## PA0605 (Probable permease of ABC transporter) in Pseudomonas aeruginosa

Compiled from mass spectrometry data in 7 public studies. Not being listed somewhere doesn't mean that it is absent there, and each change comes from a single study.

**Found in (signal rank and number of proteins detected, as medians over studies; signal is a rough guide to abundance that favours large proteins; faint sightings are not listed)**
cultured cells: no. 1300 of 3800 (5 studies, 850 to 2700)
cultured cells (Pseudomonas aeruginosa with Pseudomonas phage phiKZ): no. 1200 of 3000 (2 studies, 840 to 1600)
cultured cells (Pseudomonas aeruginosa with Pseudomonas phage WCHPA-P1): no. 1800 of 3400 (1 study)

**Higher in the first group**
carbenicillin (4 h) vs untreated 4 h control [Pseudomonas aeruginosa clinical isolate LESB58 grown in cation-adjusted Mueller-Hinton broth]: 11x (n=4)